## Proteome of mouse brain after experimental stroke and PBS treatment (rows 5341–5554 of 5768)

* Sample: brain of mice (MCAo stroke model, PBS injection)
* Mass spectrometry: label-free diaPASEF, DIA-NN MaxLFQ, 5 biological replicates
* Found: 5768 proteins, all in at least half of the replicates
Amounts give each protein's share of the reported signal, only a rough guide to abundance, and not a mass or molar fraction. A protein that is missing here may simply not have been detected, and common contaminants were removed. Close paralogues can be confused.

| symbol | protein name | share (ppm) | found in |
| --- | --- | --- | --- |
| Lsm14b | Protein LSM14 homolog B | 11 | 3/5 |
| Scoc | Short coiled-coil protein | 11 | 3/5 |
| Tcf4 | Transcription factor 4 | 11 | 5/5 |
| Prom1 | Prominin-1 | 11 | 5/5 |
| C2cd2 | C2 domain-containing protein 2 | 11 | 5/5 |
| Pou3f1/Pou3f2/Pou3f3 | POU domain, class 3, transcription factor 1 | 11 | 4/5 |
| Bag4 | BAG family molecular chaperone regulator 4 | 11 | 3/5 |
| Ndor1 | NADPH-dependent diflavin oxidoreductase 1 | 11 | 4/5 |
| Osbpl3 | Oxysterol-binding protein-related protein 3 | 11 | 5/5 |
| Ube2g1 | Ubiquitin-conjugating enzyme E2 G1 | 11 | 5/5 |
| Cnot10 | CCR4-NOT transcription complex subunit 10 | 11 | 4/5 |
| Frmpd3 | FERM and PDZ domain containing 3 | 11 | 5/5 |
| Tnpo1 | Transportin-1 | 11 | 5/5 |
| Cwc22 | Pre-mRNA-splicing factor CWC22 homolog | 11 | 5/5 |
| Sdf4 | 45 kDa calcium-binding protein | 11 | 5/5 |
| Eif2ak2 | Interferon-induced, double-stranded RNA-activated protein kinase | 11 | 5/5 |
| Ostf1 | Osteoclast-stimulating factor 1 | 11 | 5/5 |
| Ap4b1 | AP-4 complex subunit beta-1 | 11 | 5/5 |
| Pogz | Pogo transposable element with ZNF domain | 11 | 4/5 |
| Hmgxb4 | HMG box domain containing 4 | 11 | 5/5 |
| Cav2 | Caveolin-2 | 11 | 5/5 |
| Sfxn4 | Sideroflexin-4 | 11 | 5/5 |
| Asic1 | Acid-sensing ion channel 1 | 11 | 3/5 |
| Xpot | Exportin-T | 11 | 5/5 |
| Utp14a | U3 small nucleolar RNA-associated protein 14 homolog A | 11 | 5/5 |
| Crppa | D-ribitol-5-phosphate cytidylyltransferase | 11 | 5/5 |
| Gtf2e2 | General transcription factor IIE subunit 2 | 11 | 5/5 |
| Ankrd49 | Ankyrin repeat domain-containing protein 49 | 11 | 5/5 |
| Qtrt1 | Queuine tRNA-ribosyltransferase catalytic subunit 1 | 11 | 5/5 |
| Mttp | Microsomal triglyceride transfer protein large subunit | 11 | 5/5 |
| Unc79 | Protein unc-79 homolog | 11 | 5/5 |
| Ascc2 | Activating signal cointegrator 1 complex subunit 2 | 11 | 4/5 |
| Plcxd2 | PI-PLC X domain-containing protein 2 | 11 | 5/5 |
| Rpusd3 | Mitochondrial mRNA pseudouridine synthase Rpusd3 | 11 | 5/5 |
| Otub2 | Ubiquitin thioesterase OTUB2 | 11 | 5/5 |
| Wdr17 | WD repeat domain 17 | 10 | 4/5 |
| Lrch1 | Leucine-rich repeat and calponin homology domain-containing protein 1 | 10 | 5/5 |
| Dusp12 | Dual specificity protein phosphatase 12 | 10 | 5/5 |
| Cisd3 | CDGSH iron-sulfur domain-containing protein 3, mitochondrial | 10 | 5/5 |
| Selenow | Selenoprotein W | 10 | 4/5 |
| Kdm3b | Lysine-specific demethylase 3B | 10 | 4/5 |
| Arhgap17 | Rho GTPase-activating protein 17 | 10 | 5/5 |
| Scara3 | Scavenger receptor class A member 3 | 10 | 3/5 |
| Plg | Plasminogen | 10 | 3/5 |
| Zc3h14 | Zinc finger CCCH domain-containing protein 14 | 10 | 5/5 |
| Pex1 | Peroxisomal ATPase PEX1 | 10 | 5/5 |
| Ptprc | Receptor-type tyrosine-protein phosphatase C | 10 | 5/5 |
| Pign | GPI ethanolamine phosphate transferase 1 | 10 | 5/5 |
| Nemf | Ribosome quality control complex subunit NEMF | 10 | 4/5 |
| Cbx1 | Chromobox protein homolog 1 | 10 | 5/5 |
| Commd5 | COMM domain-containing protein 5 | 10 | 5/5 |
| Slc39a6 | Zinc transporter ZIP6 | 10 | 5/5 |
| Cpeb3 | Cytoplasmic polyadenylation element-binding protein 3 | 10 | 3/5 |
| Clcn4 | H(+)/Cl(-) exchange transporter 4 | 10 | 4/5 |
| Yy1 | Transcriptional repressor protein YY1 | 10 | 3/5 |
| Cdip1 | Cell death-inducing p53-target protein 1 | 10 | 3/5 |
| Sap30l | Histone deacetylase complex subunit SAP30L | 10 | 3/5 |
| Grsf1 | G-rich sequence factor 1 | 10 | 5/5 |
| Akap11 | A kinase (PRKA) anchor protein 11 | 10 | 5/5 |
| Cyth1 | Cytohesin-1 | 10 | 5/5 |
| Ca11 | Carbonic anhydrase-related protein 11 | 10 | 4/5 |
| Klhl11 | Kelch-like protein 11 | 10 | 5/5 |
| Rtkn | Rhotekin | 10 | 4/5 |
| Insyn1 | Inhibitory synaptic factor 1 | 10 | 3/5 |
| Nucks1 | Nuclear ubiquitous casein and cyclin-dependent kinase substrate 1 | 10 | 3/5 |
| Myo16 | Unconventional myosin-XVI | 10 | 4/5 |
| Rassf2 | Ras association domain-containing protein 2 | 10 | 5/5 |
| Q922M7 | Ashwin | 10 | 4/5 |
| Fgd4 | FYVE, RhoGEF and PH domain-containing protein 4 | 10 | 3/5 |
| Gramd1a | Protein Aster-A | 10 | 5/5 |
| Gtf3c3 | General transcription factor IIIC, polypeptide 3 | 10 | 5/5 |
| Golph3 | Golgi phosphoprotein 3 | 10 | 5/5 |
| Rnps1 | RNA-binding protein with serine-rich domain 1 | 10 | 5/5 |
| Cwf19l1 | CWF19-like protein 1 | 10 | 4/5 |
| Tenm3 | Teneurin-3 | 10 | 5/5 |
| Cog8 | Conserved oligomeric Golgi complex subunit 8 | 10 | 4/5 |
| Pdcd4 | Programmed cell death protein 4 | 9.9 | 4/5 |
| Prkcz | Protein kinase C zeta type | 9.9 | 3/5 |
| Yod1 | Ubiquitin thioesterase OTU1 | 9.9 | 4/5 |
| Gab1 | GRB2-associated-binding protein 1 | 9.9 | 5/5 |
| Virma | Protein virilizer homolog | 9.8 | 4/5 |
| Phlpp2 | PH domain leucine-rich repeat-containing protein phosphatase 2 | 9.8 | 4/5 |
| Qtrt2 | Queuine tRNA-ribosyltransferase accessory subunit 2 | 9.8 | 3/5 |
| Kcnt2 | Potassium channel subfamily T member 2 | 9.8 | 5/5 |
| Elac1 | Zinc phosphodiesterase ELAC protein 1 | 9.8 | 3/5 |
| Znf532 | Zinc finger protein 532 | 9.8 | 5/5 |
| Hmg20a | High mobility group protein 20A | 9.8 | 5/5 |
| Cnot11 | CCR4-NOT transcription complex subunit 11 | 9.8 | 5/5 |
| Erg28 | Ergosterol biosynthetic protein 28 homolog | 9.7 | 3/5 |
| Soat1 | Sterol O-acyltransferase 1 | 9.7 | 5/5 |
| Msh2 | DNA mismatch repair protein Msh2 | 9.7 | 5/5 |
| Podxl | Podocalyxin | 9.7 | 3/5 |
| Stk3 | Serine/threonine-protein kinase 3 | 9.6 | 5/5 |
| Polr3b | DNA-directed RNA polymerase III subunit RPC2 | 9.6 | 4/5 |
| Slc4a1 | Band 3 anion transport protein | 9.6 | 3/5 |
| Fgfr1 | Fibroblast growth factor receptor 1 | 9.6 | 3/5 |
| Sipa1l3 | Signal-induced proliferation-associated 1-like protein 3 | 9.6 | 5/5 |
| Tnfrsf21 | Tumor necrosis factor receptor superfamily member 21 | 9.6 | 5/5 |
| Podxl2 | Podocalyxin-like protein 2 | 9.6 | 4/5 |
| Cstf3 | Cleavage stimulation factor subunit 3 | 9.6 | 5/5 |
| Trim33 | E3 ubiquitin-protein ligase TRIM33 | 9.6 | 3/5 |
| Wwp2 | NEDD4-like E3 ubiquitin-protein ligase WWP2 | 9.5 | 5/5 |
| Rdh13 | Retinol dehydrogenase 13 | 9.5 | 5/5 |
| Phkg1 | Phosphorylase b kinase gamma catalytic chain, skeletal muscle/heart isoform | 9.5 | 3/5 |
| Lrp4 | Low-density lipoprotein receptor-related protein 4 | 9.5 | 5/5 |
| Nrf1 | Nuclear respiratory factor 1 | 9.5 | 3/5 |
| Grb10 | Growth factor receptor-bound protein 10 | 9.5 | 4/5 |
| Ebna1bp2 | Probable rRNA-processing protein EBP2 | 9.5 | 4/5 |
| Grwd1 | Glutamate-rich WD repeat-containing protein 1 | 9.4 | 5/5 |
| Nosip | Nitric oxide synthase-interacting protein | 9.4 | 5/5 |
| Dffa | DNA fragmentation factor subunit alpha | 9.4 | 3/5 |
| Srpk1 | SRSF protein kinase 1 | 9.4 | 5/5 |
| Spart | Spartin | 9.4 | 5/5 |
| Fam210b | Protein FAM210B, mitochondrial | 9.4 | 5/5 |
| Trpc4 | Short transient receptor potential channel 4 | 9.4 | 5/5 |
| Htr2a | 5-hydroxytryptamine receptor 2A | 9.4 | 3/5 |
| Rgs3 | Regulator of G-protein signaling 3 | 9.3 | 4/5 |
| Dcaf1 | DDB1- and CUL4-associated factor 1 | 9.3 | 5/5 |
| Commd7 | COMM domain-containing protein 7 | 9.3 | 5/5 |
| Ccdc92b | Coiled-coil domain containing 92B | 9.3 | 4/5 |
| Setd1a | Histone-lysine N-methyltransferase SETD1A | 9.3 | 5/5 |
| Polr2i | DNA-directed RNA polymerase II subunit RPB9 | 9.2 | 5/5 |
| Zfyve27 | Protrudin | 9.2 | 5/5 |
| Mdga1 | MAM domain-containing glycosylphosphatidylinositol anchor protein 1 | 9.1 | 4/5 |
| Thra | Thyroid hormone receptor alpha | 9.1 | 5/5 |
| Tmem169 | Transmembrane protein 169 | 9.1 | 5/5 |
| Panx2 | Pannexin-2 | 9.1 | 4/5 |
| Guf1 | Translation factor Guf1, mitochondrial | 9.1 | 5/5 |
| Spi1 | Transcription factor PU.1 | 9.1 | 5/5 |
| Cyb5d2 | Neuferricin | 9.1 | 3/5 |
| Inhca | Inhibitor of carbonic anhydrase | 9.1 | 3/5 |
| Pmvk | Phosphomevalonate kinase | 9.1 | 4/5 |
| Bag2 | BAG family molecular chaperone regulator 2 | 9 | 4/5 |
| Glmn | Glomulin | 9 | 5/5 |
| Ids | Iduronate 2-sulfatase | 9 | 4/5 |
| Cd44 | CD44 antigen | 9 | 5/5 |
| Ncor2 | Nuclear receptor corepressor 2 | 9 | 3/5 |
| Mien1 | Migration and invasion enhancer 1 | 9 | 5/5 |
| Gnpat | Dihydroxyacetone phosphate acyltransferase | 9 | 5/5 |
| Cyp20a1 | Cytochrome P450 20A1 | 9 | 5/5 |
| Syne2 | Nesprin-2 | 9 | 4/5 |
| Pex6 | Peroxisomal ATPase PEX6 | 8.9 | 5/5 |
| Cym | Chymosin | 8.9 | 3/5 |
| Eef1akmt1 | EEF1A lysine methyltransferase 1 | 8.9 | 3/5 |
| Insrr | Insulin receptor-related protein | 8.9 | 4/5 |
| Cdkn1b | Cyclin-dependent kinase inhibitor 1B | 8.8 | 5/5 |
| Lrfn3 | Leucine-rich repeat and fibronectin type-III domain-containing protein 3 | 8.8 | 3/5 |
| Synj2 | Synaptojanin-2 | 8.8 | 3/5 |
| Adamts4 | A disintegrin and metalloproteinase with thrombospondin motifs 4 | 8.8 | 4/5 |
| Nacc1 | Nucleus accumbens-associated protein 1 | 8.7 | 5/5 |
| Dock11/Dock9 | Dedicator of cytokinesis protein 11 | 8.7 | 3/5 |
| Nudt17 | m7GpppN-mRNA hydrolase NUDT17 | 8.7 | 5/5 |
| Mrps10 | Small ribosomal subunit protein uS10m | 8.7 | 3/5 |
| Inpp5k | Inositol polyphosphate 5-phosphatase K | 8.7 | 5/5 |
| Cavin2 | Caveolae-associated protein 2 | 8.7 | 5/5 |
| Zfr2 | Zinc finger RNA binding protein 2 | 8.7 | 5/5 |
| Zmat2 | Zinc finger matrin-type protein 2 | 8.6 | 4/5 |
| Clvs2 | Clavesin-2 | 8.6 | 5/5 |
| Lipe | Hormone-sensitive lipase | 8.6 | 5/5 |
| Mup18/Mup6/Mup11 | Major urinary protein 18 | 8.6 | 4/5 |
| Rnase4 | Ribonuclease 4 | 8.6 | 3/5 |
| Becn1 | Beclin-1 | 8.5 | 5/5 |
| Slc33a1 | Acetyl-coenzyme A transporter 1 | 8.5 | 4/5 |
| Ttc5 | Tetratricopeptide repeat protein 5 | 8.5 | 3/5 |
| Islr | Immunoglobulin superfamily containing leucine-rich repeat protein | 8.5 | 3/5 |
| Usp45 | Ubiquitin carboxyl-terminal hydrolase 45 | 8.4 | 5/5 |
| Usp34 | Ubiquitin carboxyl-terminal hydrolase 34 | 8.4 | 3/5 |
| Iap | IgE-binding protein | 8.4 | 4/5 |
| Psmb10 | Proteasome subunit beta type-10 | 8.4 | 5/5 |
| Sf3b4 | Splicing factor 3B subunit 4 | 8.4 | 5/5 |
| Nprl3 | GATOR1 complex protein NPRL3 | 8.4 | 4/5 |
| Pxk | PX domain-containing protein kinase-like protein | 8.4 | 5/5 |
| Clcn2 | Chloride channel protein 2 | 8.4 | 5/5 |
| Gatc | Glutamyl-tRNA(Gln) amidotransferase subunit C, mitochondrial | 8.3 | 5/5 |
| Isy1 | Pre-mRNA-splicing factor ISY1 homolog | 8.3 | 5/5 |
| Mkln1 | Muskelin | 8.3 | 3/5 |
| Samd4b | Protein Smaug homolog 2 | 8.3 | 5/5 |
| Ube2j1 | Ubiquitin-conjugating enzyme E2 J1 | 8.3 | 3/5 |
| Man2b1 | Lysosomal alpha-mannosidase | 8.3 | 3/5 |
| Caskin2 | Caskin-2 | 8.3 | 4/5 |
| Polr2g | DNA-directed RNA polymerase II subunit RPB7 | 8.3 | 3/5 |
| Hdac5 | Histone deacetylase 5 | 8.2 | 4/5 |
| Mid2 | Probable E3 ubiquitin-protein ligase MID2 | 8.2 | 3/5 |
| Srxn1 | Sulfiredoxin-1 | 8.2 | 3/5 |
| Nrip2 | Nuclear receptor-interacting protein 2 | 8.2 | 5/5 |
| Plaat3 | Phospholipase A and acyltransferase 3 | 8.2 | 4/5 |
| Plpp1 | Phospholipid phosphatase 1 | 8.2 | 5/5 |
| Cdc26 | Anaphase-promoting complex subunit CDC26 | 8.2 | 3/5 |
| Spag1 | Sperm-associated antigen 1 | 8.1 | 5/5 |
| Coq8b | Atypical kinase COQ8B, mitochondrial | 8.1 | 5/5 |
| Rcn1 | Reticulocalbin-1 | 8.1 | 3/5 |
| Trmt5 | tRNA (guanine(37)-N(1))-methyltransferase | 8 | 3/5 |
| Q3UE31 | Uncharacterized protein KIAA0930 homolog | 8 | 4/5 |
| Cdk5rap3 | CDK5 regulatory subunit-associated protein 3 | 8 | 3/5 |
| Serpina3m | Serine protease inhibitor A3M | 8 | 5/5 |
| Pcbp4 | Poly(rC)-binding protein 4 | 8 | 4/5 |
| Mfsd6 | Major facilitator superfamily domain-containing protein 6 | 8 | 5/5 |
| Icmt | Protein-S-isoprenylcysteine O-methyltransferase | 8 | 5/5 |
| Snf8 | Vacuolar-sorting protein SNF8 | 7.9 | 3/5 |
| Pde8a | High affinity cAMP-specific and IBMX-insensitive 3',5'-cyclic phosphodiesterase 8A | 7.9 | 5/5 |
| Sgsm2 | Small G protein signaling modulator 2 | 7.8 | 4/5 |
| Wdr33 | pre-mRNA 3' end processing protein WDR33 | 7.8 | 5/5 |
| Cntnap5b | Contactin-associated protein like 5-2 | 7.8 | 4/5 |
| Coa3 | Cytochrome c oxidase assembly factor 3 homolog, mitochondrial | 7.8 | 3/5 |
| Ift46 | Intraflagellar transport protein 46 homolog | 7.8 | 5/5 |
| Nmnat3 | Nicotinamide/nicotinic acid mononucleotide adenylyltransferase 3 | 7.8 | 5/5 |
| Dstyk | Dual serine/threonine and tyrosine protein kinase | 7.7 | 3/5 |
| Dnal4 | Dynein axonemal light chain 4 | 7.7 | 3/5 |
| Xpnpep3 | Xaa-Pro aminopeptidase 3 | 7.7 | 4/5 |
| Ogfod2 | 2-oxoglutarate and iron-dependent oxygenase domain-containing protein 2 | 7.7 | 4/5 |
| Dnph1 | 5-hydroxymethyl-dUMP N-hydrolase | 7.7 | 3/5 |
| Gpr155 | Lysosomal cholesterol signaling protein | 7.7 | 5/5 |
| Gpat4 | Glycerol-3-phosphate acyltransferase 4 | 7.6 | 4/5 |
| Sh3bp5l | SH3 domain-binding protein 5-like | 7.6 | 3/5 |